== katG Catalase-peroxidase, Pseudomonas putida ==

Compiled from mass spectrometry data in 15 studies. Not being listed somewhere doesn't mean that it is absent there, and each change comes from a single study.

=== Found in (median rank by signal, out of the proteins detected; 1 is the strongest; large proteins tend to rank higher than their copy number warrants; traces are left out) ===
- cultured cells  rank 120 of 2000 (15 studies, middle half 65 to 220)

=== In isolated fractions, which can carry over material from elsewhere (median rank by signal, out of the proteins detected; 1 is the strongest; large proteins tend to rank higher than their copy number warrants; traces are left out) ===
- cultured cells, culture medium  rank 130 of 470 (1 study)

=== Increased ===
- fleQ deletion vs parent strain [engineered Pseudomonas putida KT2440 strain 2162 cells]: 1.8× (n=4)
- acetate vs glucose as carbon source [Pseudomonas putida KT2440 wild-type strain cultures]: 2.3× (n=3)
- evolved strain LSM1 vs parental strain JE3692, both in high sugar mixture medium [cells of engineered Pseudomonas putida KT2440 strains]: 2× (n=4)
- 24 h vs 8 h in deepwell plates [Pseudomonas putida KT2440 engineered strain 2595]: 2× (n=3)
- 48 h vs 8 h in deepwell plates [Pseudomonas putida KT2440 engineered strain 2595]: 2.2× (n=3)
- 24 h vs 8 h in tubes [Pseudomonas putida KT2440 engineered strain 2595]: 1.6× (n=3)
- 48 h vs 8 h in tubes [Pseudomonas putida KT2440 engineered strain 2595]: 2× (n=3)
- CRISPRi of PP_0813, PP_0815, PP_1317 vs control strain [Pseudomonas putida KT2440 isoprenol-producing CRISPRi strains]: 1.5× (n=3)

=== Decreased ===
- L-malate added to D-alanine vs D-alanine alone [engineered Pseudomonas putida KT2440 strain grown in M9 minimal medium]: 1.8× (n=3)
- isoprenol vs no isoprenol [Pseudomonas putida KT2440 strain HGL0640 cultured in M9 glucose medium]: 3.9× (n=3)
- CRISPRi of PP_0226, PP_0597, PP_4678 vs control strain [Pseudomonas putida KT2440 cultures]: 2.2× (n=3)
- CRISPRi of PP_0226, PP_2339, PP_3365 vs control strain [Pseudomonas putida KT2440 cultures]: 1.5× (n=3)
- CRISPRi of PP_0813, PP_1769, PP_4189 vs control strain [Pseudomonas putida KT2440 isoprenol-producing CRISPRi strains]: 2.5× (n=3)
- CRISPRi PP_0751+PP_2136 vs control strain [Pseudomonas putida KT2440 CRISPRi strains engineered for isoprenol production]: 2× (n=3)
- CRISPRi PP_0812+PP_0815+PP_2136 vs control strain [Pseudomonas putida KT2440 CRISPRi strains engineered for isoprenol production]: 1.6× (n=3)
- CRISPRi PP_0812+PP_2136 vs control strain [Pseudomonas putida KT2440 CRISPRi strains engineered for isoprenol production]: 2× (n=3)
- acetate-evolved clone vs parental strain, both grown in 100 mM acetate [genome-reduced Pseudomonas putida KT2440 SEM1.4 cells grown on acetate minimal medium]: 2.2× (n=4)
- gacA E197K and fabB L77P double mutant vs parental strain, both grown in 100 mM acetate [genome-reduced Pseudomonas putida KT2440 SEM1.4 cells grown on acetate minimal medium]: 1.7× (n=4)